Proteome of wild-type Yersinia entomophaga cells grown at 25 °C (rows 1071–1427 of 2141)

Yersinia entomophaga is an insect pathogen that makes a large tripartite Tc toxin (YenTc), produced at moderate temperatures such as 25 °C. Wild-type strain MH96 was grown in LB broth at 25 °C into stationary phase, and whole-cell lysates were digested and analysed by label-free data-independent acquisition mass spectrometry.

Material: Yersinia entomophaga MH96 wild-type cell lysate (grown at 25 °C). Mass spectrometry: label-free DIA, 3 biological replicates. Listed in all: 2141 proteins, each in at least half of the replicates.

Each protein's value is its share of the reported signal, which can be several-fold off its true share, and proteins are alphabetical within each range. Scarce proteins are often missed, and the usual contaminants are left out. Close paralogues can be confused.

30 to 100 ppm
aas
anmK
apaG
argB
argH
arnD
aroE
aroL
astA
bepA
cca
cdh
chiP
cls
cmoA
coaA
coaBC
cvrA
cysC
cysM
dapE
dcuC
djlA
dnaA
dpiA
dsdA
dusA
dxr
dxs
epmA
fabR
fadR
flgE
folB
folE
frsA
ftsN
ftsP
ftsQ
ftsW
ftsX
gapA
ghrB
gidB
glgB
glnD
glpC
gltS
gmk
gppA
gpsA
gsk
hemG
hflX
hisA
hisB
hisF
hisG
hisH
hutI
iscA
iscR
kdpA
kduI
kefC
lapB
leuB
leuO
lgt
lnt
lpxA
lpxC
lpxL
lpxT
mdoH
menF
mepA
mfd
miaB
mltA
mltG
mnmG
moaC
mqo
mrdA
mrdB
msrB
mtfA
mtnB
mtnD
mukF
murB
murD
nanK
nudC
nudJ
oppB
oppD
pagP
parE
pcp
pdhR
pdxA
pdxB
pdxH
pdxY
pflA
pgaB
PL78_00035
PL78_00340
PL78_00440
PL78_00700
PL78_00725
PL78_00740
PL78_00750
PL78_00785
PL78_00820
PL78_00950
PL78_01010
PL78_01260
PL78_01435
PL78_01475
PL78_01565
PL78_01650
PL78_01770
PL78_01910
PL78_01930
PL78_01940
PL78_02065
PL78_02070
PL78_02270
PL78_02275
PL78_02415
PL78_02455
PL78_02535
PL78_02555
PL78_02565
PL78_02595
PL78_02675
PL78_02795
PL78_02815
PL78_02845
PL78_03075
PL78_03145
PL78_03175
PL78_03205
PL78_03635
PL78_03880
PL78_03965
PL78_04155
PL78_04280
PL78_04430
PL78_04485
PL78_04520
PL78_04575
PL78_04620
PL78_04630
PL78_04665
PL78_04680
PL78_04835
PL78_04890
PL78_04895
PL78_04910
PL78_05145
PL78_05160
PL78_05340
PL78_05565
PL78_05570
PL78_05590
PL78_05655
PL78_05660
PL78_05980
PL78_05985
PL78_05995
PL78_06010
PL78_06025
PL78_06030
PL78_06470
PL78_06810
PL78_07025
PL78_07280
PL78_07325
PL78_07350
PL78_07480
PL78_07700
PL78_07705
PL78_07790
PL78_07810
PL78_07865
PL78_07875
PL78_07950
PL78_07990
PL78_08100
PL78_08125
PL78_08130
PL78_08350
PL78_08385
PL78_08490
PL78_08615
PL78_08730
PL78_08870
PL78_08915
PL78_09085
PL78_09210
PL78_09275
PL78_09420
PL78_09560
PL78_09580
PL78_09660
PL78_09810
PL78_10145
PL78_10195
PL78_10290
PL78_10340
PL78_10390
PL78_10405
PL78_10420
PL78_10460
PL78_10470
PL78_10495
PL78_10705
PL78_10710
PL78_10735
PL78_10830
PL78_10940
PL78_10945
PL78_10960
PL78_10995
PL78_11005
PL78_11040
PL78_11420
PL78_11470
PL78_11505
PL78_11560
PL78_11585
PL78_11775
PL78_11845
PL78_11955
PL78_11975
PL78_11980
PL78_12015
PL78_12305
PL78_12320
PL78_12510
PL78_12515
PL78_12520
PL78_12610
PL78_12715
PL78_12890
PL78_12995
PL78_13005
PL78_13040
PL78_13125
PL78_13135
PL78_13190
PL78_13335
PL78_13340
PL78_13440
PL78_13445
PL78_13490
PL78_13555
PL78_13660
PL78_14040
PL78_14080
PL78_14090
PL78_14710
PL78_14755
PL78_14875
PL78_14920
PL78_15060
PL78_15065
PL78_15070
PL78_15140
PL78_15370
PL78_15610
PL78_15625
PL78_15630
PL78_15685
PL78_15785
PL78_15845
PL78_15995
PL78_16105
PL78_16205
PL78_16230
PL78_16350
PL78_16505
PL78_16540
PL78_16625
PL78_16635
PL78_16705
PL78_16850
PL78_17015
PL78_17155
PL78_17230
PL78_17270
PL78_17345
PL78_17425
PL78_17440
PL78_17815
PL78_17835
PL78_17875
PL78_18000
PL78_18175
PL78_18190
PL78_18200
PL78_18545
PL78_18560
PL78_18610
PL78_18620
PL78_18675
PL78_18680
PL78_18865
PL78_18990
ppk
ppnK
psd
pssA
purM
pyrE
queF
rbsK
rcsD
ribB
ribD
rihA
rlmM
rlmN
rsmB
rsmI
slmA
sseA
tatA
tbpA
thiI
thiL
tqsA
trkA
trmA
trmB
trmJ
trpB
truB
tsaC
tsaD
ttcA
ubiD
ubiF
ubiG
udk
ulaD
ung
uppS
wecE
wecF
ybeY
Yen3 (yen3)
zntB